Acylcarnitines in peripheral blood serum of healthy adult human living liver donors

Peripheral venous blood was drawn during surgery from healthy adults donating part of their liver, and the serum was analysed with a targeted panel of free carnitine and its fatty acid esters (acylcarnitines). Carnitine shuttles long-chain fatty acids into mitochondria for beta-oxidation, and acylcarnitines spill into blood when acyl-CoA builds up. Chain length therefore hints at which part of fatty acid or amino acid catabolism is involved.

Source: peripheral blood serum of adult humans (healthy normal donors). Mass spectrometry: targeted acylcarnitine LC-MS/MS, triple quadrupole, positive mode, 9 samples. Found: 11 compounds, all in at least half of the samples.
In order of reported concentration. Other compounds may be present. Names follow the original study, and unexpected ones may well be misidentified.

Carnitine; CAR 2:0; CAR 3:0; CAR 18:1; CAR 4:0; CAR 16:0; CAR 8:0; CAR 5:0; CAR 18:0; CAR 14:0; CAR 12:0.

Free carnitine is the most abundant species, followed by acetylcarnitine, and together they make up nearly all of the panel. Propionylcarnitine, a product of branched-chain amino acid and odd-chain fatty acid breakdown, comes next, while medium- and long-chain species such as lauroyl-, myristoyl- and stearoylcarnitine are present only at trace levels.